VIT_04s0079g00600 Glutamate decarboxylase in Vitis vinifera

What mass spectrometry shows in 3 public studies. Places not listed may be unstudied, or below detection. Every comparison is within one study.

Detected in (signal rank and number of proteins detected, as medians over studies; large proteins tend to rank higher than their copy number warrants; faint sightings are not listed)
berry skin (Vitis vinifera with Vitis berlandieri with Vitis riparia) — no. 78 of 1000 (1 study)
berry skin — no. 97 of 1000 (1 study)
berry skin (Vitis vinifera with Vitis labrusca) — no. 99 of 820 (1 study)
berry mesocarp — no. 180 of 1400 (1 study)
leaf petiole (Vitis vinifera with Grapevine red blotch virus) — no. 370 of 4000 (1 study)
leaf petiole — no. 510 of 3900 (1 study)
young leaf (Vitis vinifera with Grapevine red blotch virus) — no. 420 of 2400 (1 study)
young leaf — no. 460 of 2400 (1 study)
leaf (Vitis vinifera with Grapevine red blotch virus) — no. 960 of 3000 (1 study)
leaf — no. 960 of 2900 (1 study)